Title: MEIS1 Homeobox protein Meis1, Homo sapiens [O00470]

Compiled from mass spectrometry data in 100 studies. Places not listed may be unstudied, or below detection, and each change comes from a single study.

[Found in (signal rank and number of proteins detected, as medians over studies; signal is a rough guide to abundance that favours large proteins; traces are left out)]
• cancer cell lines | no. 1800 of 7300 (1 study)
• stem cell-derived islets | no. 1500 of 4700 (1 study)
• iPSC-derived dopaminergic neurons | no. 2500 of 8800 (1 study)
• iPSC-derived cardiac cells | no. 2200 of 6800 (1 study)
• NLF cells | no. 1600 of 3600 (1 study)
• peripheral blood AML blasts | no. 2100 of 5500 (1 study)
• iPSC-derived podocytes | no. 1700 of 3400 (1 study)
• mobilized peripheral blood CD34+ cells | no. 2700 of 8300 (1 study)
• kidney organoids | no. 2000 of 3800 (2 studies, 1300 to 2700)
• MM6 cells | no. 2500 of 5900 (1 study)
• diffuse intrinsic pontine glioma cells | no. 1900 of 3300 (1 study)
• pancreatic duct-like organoids | no. 2400 of 5200 (2 studies, 2200 to 2500)
• pancreatic islets | no. 2800 of 6900 (1 study)
• A2780 cells | no. 2900 of 7300 (3 studies, 2300 to 3700)
• Mono-Mac-6 cells | no. 2900 of 6000 (1 study)
• cerebral organoids | no. 3200 of 7200 (2 studies, 2000 to 4400)
• HEL cells | no. 2800 of 5500 (1 study)
• exocrine pancreas | no. 2800 of 5800 (2 studies, 2700 to 3000)
• HEK293T cells (Homo sapiens with Severe acute respiratory syndrome coronavirus 2) | no. 2700 of 5200 (1 study)
• neural progenitor cells | no. 3300 of 7500 (2 studies, 1700 to 4800)
• ovarian tumor | no. 3300 of 7300 (3 studies, 3000 to 4300)
• iPSC-derived cardiomyocytes | no. 4000 of 11000 (1 study)
• pluripotent stem cell-derived neurons | no. 2500 of 4100 (1 study)
• endometrium | no. 2500 of 4000 (1 study)
• Ewing sarcoma xenograft tumors (Homo sapiens with Mus musculus) | no. 3000 of 5600 (1 study)
• adrenal gland | no. 3300 of 6900 (2 studies, 2500 to 4100)
• leukemic stem/progenitor cells | no. 3600 of 7800 (1 study)
• KURAMOCHI cells | no. 2900 of 5100 (1 study)
• HEL92.1.7 cells | no. 3200 of 5800 (1 study)
• RS4;11 cells | no. 3300 of 5800 (1 study)
• SH-SY5Y cells | no. 3800 of 7300 (8 studies, middle half 3100 to 4300)
• KG-1 cells | no. 3500 of 6000 (1 study)
• medulloblastoma | no. 3900 of 7200 (1 study)
• OVSAHO cells | no. 3300 of 5000 (1 study)
• MV4-11 cells | no. 3700 of 6000 (1 study)
• iPSC-derived retinal pigment epithelium | no. 4100 of 7600 (1 study)
• HEK293T cells | no. 4200 of 7800 (7 studies, 2500 to 5200)
• Merkel cell carcinoma xenograft tumor (Homo sapiens with Mus musculus) | no. 4900 of 11000 (1 study)
• hESC-derived organoids | no. 4100 of 7200 (1 study)
• U-937 cells | no. 4000 of 6500 (2 studies, 3900 to 4100)
• OCI-AML2 cells | no. 4000 of 6100 (1 study)
• NB1 cells | no. 4700 of 8300 (2 studies, 3100 to 6300)
• UT-7 cells | no. 4000 of 5900 (1 study)
• iPSC-derived astrocytes (Homo sapiens with JC polyomavirus) | no. 4500 of 7600 (1 study)
• neural stem cells | no. 4800 of 8400 (2 studies, 2800 to 6700)
• SUM159PT cells | no. 4200 of 6400 (1 study)
• cholangiocytes | no. 4600 of 7500 (1 study)
• BE(2)-C cells | no. 4700 of 7400 (1 study)
• CD34+ hematopoietic stem/progenitor cells | no. 4600 of 7000 (1 study)
• K562 cells | no. 4800 of 7600 (4 studies, 2300 to 5700)
• KCNR cells | no. 5400 of 8700 (1 study)
• D283 Med cells | no. 5700 of 9600 (1 study)
• U2OS cells | no. 5000 of 7400 (1 study)
• HEK293 cells | no. 5400 of 8200 (7 studies, 4300 to 6200)
• embryoid bodies | no. 5800 of 8900 (1 study)
• Mast97 cells | no. 6000 of 8700 (1 study)

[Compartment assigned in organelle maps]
• nucleus | NCI-H2009 cells, HEK293 cells
• nucleosol | MCF7 cells, NCI-H322 cells

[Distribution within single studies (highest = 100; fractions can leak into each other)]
• autonomic ganglia cancer cell lines 100, bone cancer cell lines 59, ovary cancer cell lines 43, soft tissue cancer cell lines 41, down to large intestine cancer cell lines 10
• MCF7 cells 100, SUM149PT cells 75, MDA-MB-157 cells 72, HCC1419 cells 69, down to BT-20 cells 21
• MDA-MB-453 cells 100, SUM185PE cells 73, HCC1599 cells 54, MDA-MB-468 cells 39, down to MDA-MB-231 cells 15
• MM6 cells 100, MM1 cells 87, Mono-Mac-6 cells 79, HEL92.1.7 cells 58, down to Kasumi-1 cells 6
• SEM cells 100, Kasumi-10 cells 91, KOPN-8 cells 61, ALL-PO cells 61, down to P30-OHKUBO cells 12
• SK-N-AS cells 100, HEK293T cells 73, CAL-33 cells 19, Jurkat cells 12

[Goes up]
• human A375 melanoma cells; vemurafenib (24 h) vs untreated: 1.8x (n=3)
• human neural stem cells differentiated in culture for 14 days vs human neural stem cells in culture; 14 days of differentiation (PBS) vs undifferentiated: 1.6x (n=3)
• embryoid bodies differentiated from human H9 embryonic stem cells vs human H9 embryonic stem cells; embryoid body differentiation vs undifferentiated stem cells: 2.6x (n=3)
• embryoid bodies differentiated from human HS980 embryonic stem cells vs human HS980 embryonic stem cells; embryoid body differentiation vs undifferentiated stem cells: 2.8x (n=3)
• human HFFF-TERT fibroblasts; MG132 (from 2 h after infection) vs no MG132, in vaccinia virus infection at 12 h: 2.1x (n=3)
• proliferative early-passage human IMR90 lung fibroblasts; DMAG-17 (3 days) vs untreated: 1.7x (n=3)
• human iPSC-derived cells carrying doxycycline-inducible NGN2, cultured feeder-free; day 14 of neuronal induction vs undifferentiated iPSCs: quantified only in Day 14 neurons (n=3)
• human induced pluripotent stem cells differentiated into keratinocytes in culture; day 17 of differentiation vs day 0: quantified only in Day 17 (n=5)
• human Ff-I01 iPSCs differentiated into hepatocyte-like cells in 2D culture; day 4 of differentiation vs day 0 iPSCs: 4.7x (n=2)
• human Ff-I01 iPSCs differentiated into hepatocyte-like cells in 2D culture; day 7 of differentiation vs day 0 iPSCs: 7.9x (n=3)
• human Ff-I01 iPSCs differentiated into hepatocyte-like cells in 2D culture; day 9 of differentiation vs day 0 iPSCs: 9.6x (n=3)
• human Ff-I01 iPSCs differentiated into hepatocyte-like cells in 2D culture; day 11 of differentiation vs day 0 iPSCs: 5.3x (n=3)
• human Ff-I01 iPSCs differentiated into hepatocyte-like cells in 2D culture; day 13 of differentiation vs day 0 iPSCs: 3.1x (n=3)
• kidney organoids differentiated from human induced pluripotent stem cells; day 34 vs day 22 of differentiation: 2.1x (n=3)
• human SH-SY5Y neuroblastoma cells; differentiated vs undifferentiated, wild type: 2.6x (n=3)
• human SH-SY5Y neuroblastoma cells; retinoic acid in 10% FBS for 6 days vs undifferentiated: 1.6x (n=3)
• human SH-SY5Y neuroblastoma cells; retinoic acid in 3% FBS for 6 days vs undifferentiated: 1.5x (n=3)

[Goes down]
• microdissected parenchymal regions of pancreas from pancreatic ductal adenocarcinoma patients; neoplastic parenchyma vs histologically healthy acinar parenchyma: 2.3x (n=9)
• human HEK293 wild-type cells; hypoxia (1% O2, 1 week) vs normoxia (21% O2): 2.3x (n=3)
• CD34-positive hematopoietic stem cells from mobilized peripheral blood of healthy donors, expanded in vitro; 14 days on 2D polystyrene vs day 0: 4.3x (n=4)
• CD34-positive hematopoietic stem cells from mobilized peripheral blood of healthy donors, expanded in vitro; 14 days on 3D PDMS scaffolds vs day 0: 5.2x (n=4)
• human HMC3 microglial cells; Torin2 (24 h) vs DMSO: 2x (n=3)
• proliferative early-passage human IMR90 lung fibroblasts; Inflachromene (5 days) vs untreated: 2.7x (n=3)
• human iPSC-derived cardiomyocytes; day 60 vs day 5 of maturation, cTnC D65A mutant: 3.5x (n=3)
• human K562 chronic myeloid leukemia cells and their imatinib-resistant derivative ImR; imatinib-resistant ImR vs parental K562, both drug-free: 3.5x (n=4)
• pancreatic cells differentiated in vitro from human embryonic stem cell line HUES8; day 59 duct-like organoids vs day 13 pancreatic progenitors: 2.3x (n=3)
• human ReNcell neural stem cells differentiated into neurons; day 18 vs day 0 of neuronal induction, 3D culture: 1.5x (n=2)
• human U2OS cells; EL133 vs DMSO: 1.9x (n=4)

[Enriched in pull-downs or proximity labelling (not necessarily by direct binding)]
• biotinylated DNA pull-downs from nuclear extracts of human glioblastoma stem cells; IQGAP3 promoter region 1 DNA pull-down vs control pull-down: 22x (n=2)
• biotinylated DNA pull-downs from nuclear extracts of human glioblastoma stem cells; IQGAP3 promoter region 2 DNA pull-down vs control pull-down: 17x (n=2)
• anti-TBX5 pull-downs from nuclear extracts of human iPSC-derived cardiac progenitors; anti-TBX5 pull-down vs control: quantified only in TBX5 (n=3)

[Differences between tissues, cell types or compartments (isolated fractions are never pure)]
• laser-microdissected epithelial cells from human fallopian tube lesions and high-grade serous carcinoma; FOXJ1-positive vs FOXJ1-negative epithelium: 1.6x lower (n=25)
• Homo sapiens; KURAMOCHI vs CAOV3 cells: 2.3x higher (n=6)

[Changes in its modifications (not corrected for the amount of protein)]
• S196 phosphorylation (O00470): human pancreatic islets from an organ donor; GLP-1 (100 nM) vs buffer with 10 mM glucose: 14x lower (n=4)
• S196 phosphorylation (O00470): differentiated human SGBS adipocytes at day 12; 2 µM rosiglitazone vs solvent control: quantified only in solvent (n=4)
• S196 phosphorylation (O00470): human pluripotent stem cells differentiating into cerebral organoids; 4 days vs 0 min of differentiation: 12x higher (n=4)
• S196 phosphorylation (O00470): human pluripotent stem cells differentiating into cerebral organoids; 8 days vs 0 min of differentiation: 11x higher (n=4)
• S222 phosphorylation (O00470): human pluripotent stem cells differentiating into cerebral organoids; 4 days vs 0 min of differentiation: 4.8x higher (n=4)
• S222 phosphorylation (O00470): human pluripotent stem cells differentiating into cerebral organoids; 8 days vs 0 min of differentiation: 6.8x higher (n=4)